# Carmil1 (F-actin-uncapping protein LRRC16A) in Mus musculus

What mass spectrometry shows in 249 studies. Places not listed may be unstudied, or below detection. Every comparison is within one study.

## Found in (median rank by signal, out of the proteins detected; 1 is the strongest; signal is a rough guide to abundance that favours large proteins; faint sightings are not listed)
- round spermatids — no. 700 of 6100 (2 studies, 420 to 970)
- Hepa 1-6 cells — no. 1100 of 7800 (1 study)
- mast cells — no. 1100 of 6600 (1 study)
- testis — no. 1300 of 7200 (5 studies, 1000 to 2400)
- intestinal crypts — no. 970 of 3800 (2 studies, 480 to 1500)
- spermatogonia — no. 1400 of 7300 (1 study)
- ileum — no. 1400 of 6100 (1 study)
- pancreatic cancer cells — no. 1600 of 7100 (1 study)
- colon epithelial cells — no. 1400 of 5800 (4 studies, 1300 to 3300)
- lung — no. 1500 of 5800 (15 studies, middle half 1300 to 1800)
- thoracic aorta — no. 1800 of 7900 (1 study)
- hepatocytes — no. 1900 of 7700 (2 studies, 1800 to 1900)
- lung tumor — no. 1600 of 5000 (2 studies, 740 to 2400)
- spermatocytes — no. 1900 of 7000 (1 study)
- neural stem cells — no. 1500 of 4000 (3 studies, 570 to 2700)
- LM3 cells — no. 1800 of 5800 (1 study)
- intestinal organoids — no. 1700 of 4600 (3 studies, 1300 to 2000)
- distal colon — no. 2000 of 6000 (1 study)
- forebrain — no. 2200 of 7600 (1 study)
- nucleus pulposus — no. 1700 of 4300 (1 study)
- late 2-cell embryo — no. 1900 of 5200 (2 studies, 1800 to 2000)
- primary hepatocytes — no. 1800 of 4900 (2 studies, 480 to 3200)
- proximal colon — no. 2100 of 5900 (1 study)
- jejunum — no. 2100 of 5400 (3 studies, 1800 to 2200)
- AML12 cells — no. 2200 of 5800 (2 studies, 1900 to 2400)
- colon epithelium (Mus musculus with Citrobacter rodentium) — no. 2300 of 6300 (1 study)
- spinal cord stem cell cultures — no. 2100 of 4900 (1 study)
- pluripotent stem cells — no. 2500 of 7000 (1 study)
- alveolar type 2 cells — no. 1800 of 3700 (1 study)
- thalamus — no. 2900 of 8800 (1 study)
- intestine — no. 2700 of 7600 (3 studies, 1500 to 3000)
- late 1-cell embryo — no. 2300 of 5200 (2 studies, 2200 to 2300)
- mammary tumor cells — no. 1700 of 2700 (1 study)
- ovary — no. 2500 of 5900 (1 study)
- sperm — no. 2200 of 4600 (2 studies, 2100 to 2200)
- 1-cell embryo — no. 1600 of 2500 (1 study)
- pancreatic islets — no. 3000 of 8400 (3 studies, 2700 to 3100)
- gastric epithelial cells — no. 2200 of 4400 (1 study)
- MH22a cells — no. 2600 of 6300 (1 study)
- brain endothelial cells — no. 2800 of 7200 (1 study)
- retina — no. 2800 of 6700 (2 studies, 1400 to 4200)
- paw skin — no. 2900 of 6900 (2 studies)
- MII oocytes — no. 2500 of 5200 (2 studies, 2300 to 2700)
- cortical neurons — no. 2800 of 6500 (4 studies, 1200 to 4000)
- lung fibroblasts — no. 2900 of 7100 (1 study)
- dorsal root ganglion — no. 3100 of 7600 (2 studies, 3000 to 3300)
- podocytes — no. 3100 of 7400 (1 study)
- midbrain — no. 2600 of 5100 (1 study)
- embryo — no. 2700 of 5400 (2 studies, 2400 to 3000)
- calvarial osteoblasts — no. 2600 of 4800 (1 study)
- C2C12 cells — no. 3100 of 7200 (1 study)
- pericytes — no. 2600 of 5000 (1 study)
- pancreatic epithelial cells — no. 2700 of 5400 (1 study)
- pancreas — no. 3200 of 7400 (2 studies, 3100 to 3400)
- hippocampus — no. 2900 of 5900 (12 studies, middle half 2700 to 4100)
- reprogrammed hepatocytes — no. 2300 of 3800 (1 study)
- brain — no. 2900 of 6000 (22 studies, middle half 2200 to 3500)
- colon — no. 3600 of 8800 (3 studies, 1400 to 3900)
- blastocyst — no. 2600 of 4400 (3 studies, 1600 to 3000)
- stomach — no. 3400 of 7700 (3 studies, 3100 to 3800)
- fibroblasts — no. 3400 of 7900 (1 study)
- hippocampal neurons — no. 3300 of 7300 (2 studies, 3200 to 3400)
- KP-1 cells — no. 2400 of 3600 (1 study)
- kidney — no. 3200 of 6300 (14 studies, middle half 2600 to 3400)
- Paneth cells — no. 2700 of 4600 (1 study)
- Paneth cells (Mus musculus with Salmonella enterica) — no. 2700 of 4600 (1 study)
- mIMCD-3 cells — no. 2800 of 4700 (1 study)
- epididymal white adipose tissue — no. 2700 of 4400 (1 study)
- kidney tubules — no. 3200 of 6100 (2 studies, 3000 to 3400)
- small intestine — no. 3200 of 6000 (2 studies, 2900 to 3500)
- embryo head — no. 3600 of 7400 (1 study)
- mini-oocytes — no. 3200 of 6000 (1 study)
- KPK cells — no. 2500 of 3700 (1 study)
- pancreatic cancer organoids — no. 3000 of 5100 (1 study)
- liver — no. 3400 of 6500 (14 studies, middle half 2800 to 4100)
- small intestine epithelium — no. 2800 of 4200 (2 studies, 2300 to 3300)
- tenocytes — no. 3400 of 6200 (1 study)
- striatum — no. 3700 of 7200 (4 studies, 2300 to 5100)
- iKras PDAC cells — no. 3100 of 5100 (1 study)
- cerebral cortex — no. 3600 of 6700 (6 studies, 590 to 4800)
- astrocytes — no. 3700 of 6800 (2 studies, 3000 to 4300)
- brown adipose tissue — no. 3700 of 7000 (2 studies, 2700 to 4800)
- embryonic stem cells — no. 3400 of 5900 (14 studies, middle half 3200 to 3900)
- embryonic fibroblasts — no. 3700 of 6800 (12 studies, middle half 3300 to 4100)
- lung adenocarcinoma cells — no. 3400 of 5500 (1 study)
- cerebellum — no. 3700 of 6700 (4 studies, 3000 to 4000)
- MIN6 cells — no. 4200 of 8300 (1 study)
- oocytes — no. 3200 of 4700 (2 studies, 2500 to 3800)
- intestinal epithelial cells — no. 4000 of 7300 (1 study)
- spinal cord macrophages — no. 4300 of 8400 (1 study)
- small cell lung cancer cells — no. 3600 of 5700 (1 study)
- pelvis — no. 3700 of 6100 (1 study)
- gastruloids — no. 3400 of 5000 (1 study)
- NIH-3T3 cells — no. 3800 of 6200 (4 studies, 2900 to 4300)
- olfactory bulb — no. 3500 of 5200 (2 studies, 2400 to 4700)
- visceral adipose tissue — no. 4500 of 8700 (1 study)
- somites — no. 4200 of 7500 (1 study)
- anterior presomitic mesoderm — no. 4200 of 7500 (1 study)
- kidney glomerulus — no. 4600 of 8800 (1 study)
- large intestine — no. 4200 of 7300 (1 study)
- primary neurons — no. 4800 of 9200 (1 study)
- glomeruli — no. 5000 of 9700 (1 study)
- subcutaneous adipose tissue — no. 4700 of 8700 (1 study)
- cortex — no. 4200 of 6700 (1 study)
- hypothalamus — no. 4200 of 6600 (4 studies, 2100 to 4400)
- prefrontal cortex — no. 4300 of 6300 (2 studies, 4000 to 4500)
- CD8+ T cells — no. 4700 of 7400 (2 studies)
- posterior presomitic mesoderm — no. 4700 of 7400 (1 study)
- IMG microglial cells — no. 5200 of 8300 (1 study)
- muscle stem cells — no. 4800 of 6900 (1 study)
- spleen — no. 5500 of 8600 (3 studies, 4500 to 5700)
- hepatoma cells — no. 5500 of 8600 (1 study)

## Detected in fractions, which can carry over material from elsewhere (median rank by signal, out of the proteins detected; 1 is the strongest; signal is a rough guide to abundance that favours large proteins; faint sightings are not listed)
- heart, membranes — no. 200 of 2700 (1 study)
- dermal microvascular endothelial cells, extracellular vesicles — no. 420 of 3300 (1 study)
- intestinal organoids, mitochondria — no. 610 of 2700 (1 study)
- cerebral cortex, synaptoneurosomes — no. 1300 of 8600 (1 study)
- lung, extracellular vesicles — no. 920 of 3600 (1 study)
- brain, membranes — no. 1100 of 3700 (2 studies, 980 to 1200)
- lung, nuclear extract — no. 1500 of 7400 (1 study)

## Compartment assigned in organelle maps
- plasma membrane — E14TG2a cells

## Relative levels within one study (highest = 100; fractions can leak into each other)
- kidney 100, brain 87, liver 53
- lung 100, stomach 44, small intestine 41, brain 33, down to subcutaneous white adipose tissue 23
- paw skin 100, dorsal spinal cord 64, sciatic nerve 31, dorsal root ganglion 30
- fractions of neural stem cells: nucleus 100, whole 75, cytosol 40
- fractions of 4T1 cells: small extracellular vesicles 100, large extracellular vesicles 43, motile vesicles 36, blebbisomes 27, down to 2800 g pellet 22

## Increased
- B cells purified from lymph nodes of adult C57BL/6 mice | anti-CD40 + IL-4 (40 h) vs naive | 5.3× (n=3)
- B cells purified from lymph nodes of adult C57BL/6 mice | anti-IgM + anti-CD40 + IL-4 (40 h) vs naive | 3.8× (n=3)
- B cells purified from lymph nodes of adult C57BL/6 mice | anti-IgM + IL-4 (40 h) vs naive | 4.3× (n=3)
- blastocysts from C57BL/6J female x PWK/PhJ male mice, cultured in vitro from 8-cell embryos vs full-grown oocytes of C57BL/6J female mice | blastocyst vs full-grown oocyte | 3.8× (n=2)
- C2C12 mouse myotubes | sorafenib vs DMSO | 1.8× (n=3)
- mouse embryonic stem cells (E14TG2a) differentiated towards epiblast-like cells | 48 h of epiblast-like cell induction vs untreated | 1.7× (n=4)
- mouse embryonic stem cells (E14TG2a) differentiated towards epiblast-like cells | 72 h of epiblast-like cell induction vs untreated | 2.6× (n=4)
- mouse E14Tg2a embryonic stem cells | epiblast-like stem cells (72 h) vs 2iL ground state | 1.7× (n=3)
- mouse E14Tg2a embryonic stem cells | 2iL to serum/LIF for 3 days vs 2iL | 2.1× (n=3)
- livers of 5-week-old HyD-LIR flox/flox mice | hepatocyte-specific HyD-LIR-Venus expression (Alb-Cre) vs HyD-LIR flox/flox control without Cre | 3.1×
- liver of C57BL/6J mice | 4 weeks vs 1 week of age | 15× (n=10)
- livers of adult female mice after 24 h fasting | hepatocyte Tsc1 knockout with RagA GTP vs wild type | 1.5× (n=4)
- liver of mice | liver-specific Lonp1 knockout vs wild type | 1.7× (n=3)
- cytoplasmic fraction of livers from 3-month-old C57BL/6 mice | hepatocyte-specific Atg7 knockout vs control | 4×
- cytoplasmic fraction of livers from 3-month-old C57BL/6 mice | hepatocyte Atg7 knockout with p62 S351A vs control | 3.3×
- mouse macrophages in culture | Neisseria OMVs (50 µg/mL, 24 h) vs PBS | 2.5× (n=3)
- oocyte-like cells (mini-oocytes) induced in culture from mouse embryonic stem cells vs fully grown oocytes collected from ovaries of mice | 4F mini-oocytes (day 21) vs in vivo fully grown oocytes | 2.5× (n=3)
- oocyte-like cells (mini-oocytes) induced in culture from mouse embryonic stem cells vs fully grown oocytes collected from ovaries of mice | 8F mini-oocytes (day 21) vs in vivo fully grown oocytes | 2.8× (n=3)
- sorted male germ cells from mouse testis | round spermatids vs late diplotene spermatocytes | 4.6× (n=3)

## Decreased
- FACS-sorted blood progenitor cells from mice | GATA-2 -77 enhancer mutant vs wild type | 1.9× (n=3)
- bone marrow-derived macrophages differentiated in vitro with M-CSF from C57BL/6J mice | LPS plus dexamethasone vs LPS alone (24 h) | 1.7× (n=4)
- decellularized extracellular matrix of colon from mice | DSS colitis day 80 vs healthy | 11× (n=5)
- cultured mouse cells with mutant ZNG1 vs cultured mouse cells with wild-type ZNG1 | ZNG1 mutant vs wild type, both with Beng50 | 1.9× (n=4)
- lungs of adult mice with doxycycline-inducible Nedd4-2 deletion in lung epithelial cells and littermate controls | Nedd4-2 conditional knockout vs control, both on vehicle food | 1.6× (n=8)
- lung tissue of mice | bleomycin-induced fibrosis at day 28 vs healthy day 0 | 1.6× (n=4)
- lung tissue of mice | bleomycin vs saline, in Vcan heterozygous mice | 3.8× (n=3)
- oocytes isolated from mouse ovaries | postnatal day 15 vs day 10 | 1.8× (n=6)
- subcutaneous white adipose tissue of male C57BL/6J mice | cold (5 °C) vs thermoneutral (30 °C), 3 weeks | 1.7× (n=5)
- testes of adult mice | Mov10l1 conditional knockout vs littermate control | 2.6× (n=5)

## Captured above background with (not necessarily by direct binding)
- streptavidin pull-downs of biotinylated proteins from cortex of adult mice with astrocyte-specific AAV expression | astrocyte TurboID pull-down vs tdTomato control pull-down, both PBS-injected | 2.6× (n=3)
- streptavidin pull-downs of APEX2-biotinylated proteins from the substantia nigra pars compacta of adult mice with Anxa1-Cre-targeted dopamine neurons | Anxa1-Cre APEX2 pull-down vs Cre-negative control, Lrrk2 G2019S vehicle | 5.7× (n=3)

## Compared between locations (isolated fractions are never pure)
- extracellular vesicles from mouse 4T1 breast cancer cells | MoVes vs small EVs | 2.5× lower (n=3)
- Mus musculus | dorsal spinal cord vs dorsal root ganglia | 2.2× higher (n=6)
- FACS-sorted cells from mouse embryonic stem cell-derived gastruloids | RFP-positive vs reporter-negative cells | 2.6× higher (n=3)
- Mus musculus nuclear extract | kidney vs liver, ZT7 | 2.8× higher (n=3)
- Mus musculus nuclear extract | kidney vs liver, ZT10 | 4.4× higher (n=3)
- Mus musculus | liver vs brain | 1.7× lower (n=2)
- Mus musculus nuclear extract | lung vs liver, ZT7 | 7.7× higher (n=3)
- Mus musculus nuclear extract | lung vs liver, ZT10 | 9.5× higher (n=3)
- mouse neural stem cells | nucleus vs cytosol | 2.3× higher (n=4)

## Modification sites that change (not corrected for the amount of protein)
- S1070 phosphorylation (Q6EDY6): quiescent primary lung fibroblasts from mice, grown to confluence in culture | 450 mOsm/l medium vs 350 mOsm/l control, both at 37 °C | 1.8× lower (n=2)
- S1070 phosphorylation (Q6EDY6): quiescent primary lung fibroblasts from mice, grown to confluence in culture | 32 °C vs 37 °C, both in 350 mOsm/l medium | 1.6× lower (n=2)
- S1103 phosphorylation (Q6EDY6): mouse 3T3-L1 adipocytes differentiated in culture | insulin (100 nM, 10 min) vs no insulin, in control cells | 1.8× higher (n=6)
- S1103 phosphorylation (Q6EDY6): mouse 3T3-L1 adipocytes differentiated in culture | chronic insulin vs untreated, both insulin-stimulated | 1.7× lower (n=4)
- S1103 phosphorylation (Q6EDY6): quiescent primary lung fibroblasts from mice, grown to confluence in culture | 32 °C vs 37 °C, both in 350 mOsm/l medium | 1.4× lower (n=2)
- S1198 phosphorylation (Q6EDY6): quiescent primary lung fibroblasts from mice, grown to confluence in culture | 32 °C vs 37 °C, both in 350 mOsm/l medium | 1.6× lower (n=2)
- S122 phosphorylation (Q6EDY6): ULK1/ULK2 double knockout mouse embryonic fibroblasts | HBSS starvation (1 h) vs fed DMEM, in ULK1-re-expressing cells | 1.6× higher (n=5)
- S1262 phosphorylation (Q6EDY6): mouse 3T3-L1 adipocytes differentiated in culture | insulin (100 nM, 10 min) vs no insulin, in dexamethasone-treated cells | 3.2× higher (n=4)
- S1262 phosphorylation (Q6EDY6): mouse 3T3-L1 adipocytes differentiated in culture | insulin (100 nM, 10 min) vs no insulin, in antimycin A-treated cells | 2× higher (n=4)
- S1262 phosphorylation (Q6EDY6): mouse 3T3-L1 adipocytes differentiated in culture | dexamethasone vs untreated, both insulin-stimulated | 1.7× higher (n=4)
- S1262 phosphorylation (Q6EDY6): quiescent primary lung fibroblasts from mice, grown to confluence in culture | 32 °C vs 37 °C, both in 350 mOsm/l medium | 1.5× lower (n=2)
- S1289 phosphorylation (Q6EDY6): mouse embryonic stem cells (E14TG2a) differentiated towards epiblast-like cells | 72 h of epiblast-like cell induction vs untreated | 2.7× higher (n=4)
- S1289 phosphorylation (Q6EDY6): Erk1-knockout, Erk2-null mouse embryonic stem cells expressing analogue-sensitive Erk2 Q103A and inducible cRAF-ErT2 | 1-NM-PP1 vs DMSO pretreatment, both with 4OHT induction | 1.7× lower (n=3)
- S1289 phosphorylation (Q6EDY6): hippocampus of adult male C57BL/6N mice | pilocarpine-induced status epilepticus vs mock treatment, both 4 h after, diazepam given to both | 1.9× higher (n=4)
- S1289 phosphorylation (Q6EDY6): hippocampus of adult male C57BL/6N mice | pilocarpine-induced status epilepticus vs mock treatment, both 24 h after, diazepam given to both | 2.2× higher (n=4)
- S1289 and/or S1295 phosphorylation (Q6EDY6): quiescent primary lung fibroblasts from mice, grown to confluence in culture | 32 °C vs 37 °C, both in 350 mOsm/l medium | 1.5× lower (n=2)
- S1294 phosphorylation (Q6EDY6): mouse 3T3-L1 adipocytes differentiated in culture | TNF vs untreated, both insulin-stimulated | 2.2× higher (n=4)
- S1294 phosphorylation (Q6EDY6): mouse 3T3-L1 adipocytes differentiated in culture | antimycin A vs untreated, both insulin-stimulated | 4× higher (n=4)
- S1294 phosphorylation (Q6EDY6): Erk1-knockout, Erk2-null mouse embryonic stem cells expressing analogue-sensitive Erk2 Q103A and inducible cRAF-ErT2 | 4OHT induction of cRAF-ErT2 (2 h) vs non-induced, both with DMSO | 1.8× higher (n=3)
- S1294 phosphorylation (Q6EDY6): Erk1-knockout, Erk2-null mouse embryonic stem cells expressing analogue-sensitive Erk2 Q103A and inducible cRAF-ErT2 | 1-NM-PP1 vs DMSO pretreatment, both with 4OHT induction | 1.5× lower (n=3)
- S1294 phosphorylation (Q6EDY6): hippocampus of adult male C57BL/6N mice | pilocarpine-induced status epilepticus vs mock treatment, both 4 h after, diazepam given to both | 1.5× higher (n=4)
- S1294 phosphorylation (Q6EDY6): hippocampus of adult male C57BL/6N mice | pilocarpine-induced status epilepticus vs mock treatment, both 24 h after, diazepam given to both | 1.4× higher (n=4)
- S1294 phosphorylation (Q6EDY6): mouse NIH3T3 cell clones stably expressing human Erk1 | day 3 vs day 1 after plating, Erk1 R84H | 3× lower (n=3)
- S1295 phosphorylation (Q6EDY6): mouse 3T3-L1 adipocytes differentiated in culture | antimycin A vs untreated, both insulin-stimulated | 4.1× higher (n=4)
- S1295 phosphorylation (Q6EDY6): mouse embryonic stem cells (E14TG2a) differentiated towards epiblast-like cells | 72 h of epiblast-like cell induction vs untreated | 2.3× higher (n=4)
- S1295 phosphorylation (Q6EDY6): Erk1-knockout, Erk2-null mouse embryonic stem cells expressing analogue-sensitive Erk2 Q103A and inducible cRAF-ErT2 | 1-NM-PP1 vs DMSO pretreatment, both with 4OHT induction | 2× lower (n=3)
- S1295 phosphorylation (Q6EDY6): hippocampus of adult male C57BL/6N mice | pilocarpine-induced status epilepticus vs mock treatment, both 4 h after, diazepam given to both | 1.5× higher (n=4)
- S1295 phosphorylation (Q6EDY6): hippocampus of adult male C57BL/6N mice | pilocarpine-induced status epilepticus vs mock treatment, both 24 h after, diazepam given to both | 1.6× higher (n=4)
- S1323 phosphorylation (Q6EDY6): isolated pancreatic islets of mice | norepinephrine (30 min) vs untreated | 1.4× lower (n=3)
- S1335 phosphorylation (Q6EDY6): hippocampus of adult male C57BL/6N mice | pilocarpine-induced status epilepticus vs mock treatment, both 24 h after, diazepam given to both | 1.4× higher (n=4)
- S1335 phosphorylation (Q6EDY6): quiescent primary lung fibroblasts from mice, grown to confluence in culture | 450 mOsm/l medium vs 350 mOsm/l control, both at 37 °C | 1.5× lower (n=2)
- S972 phosphorylation (Q6EDY6): mouse 3T3-L1 adipocytes differentiated in culture | dexamethasone vs untreated, both insulin-stimulated | 2.2× higher (n=4)
- S972 phosphorylation (Q6EDY6): mouse 3T3-L1 adipocytes differentiated in culture | TNF vs untreated, both insulin-stimulated | 2.2× higher (n=4)
- S972 phosphorylation (Q6EDY6): mouse 3T3-L1 adipocytes differentiated in culture | dexamethasone vs untreated, both unstimulated | 2.9× higher (n=4)